Title: B4galnt4 – N-acetyl-beta-glucosaminyl-glycoprotein 4-beta-N-acetylgalactosaminyltransferase 1, Mus musculus

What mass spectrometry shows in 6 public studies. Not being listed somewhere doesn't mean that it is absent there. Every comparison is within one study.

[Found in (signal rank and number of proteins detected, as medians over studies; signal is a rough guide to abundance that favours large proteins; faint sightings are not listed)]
- frontal cortex; rank 600 of 4200 (1 study)
- cortical neurons; rank 4300 of 8600 (1 study)
- mini-oocytes; rank 3900 of 6000 (1 study)
- posterior presomitic mesoderm; rank 4800 of 7400 (1 study)
- primary neurons; rank 5400 of 9200 (1 study)
- somites; rank 5100 of 7500 (1 study)
- anterior presomitic mesoderm; rank 5200 of 7500 (1 study)

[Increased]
- catalytic-mutant LSD1 (A540E/K662A) rescue vs Lsd1 knockout, in mouse CCE embryonic stem cells: 1.3-fold (n=4)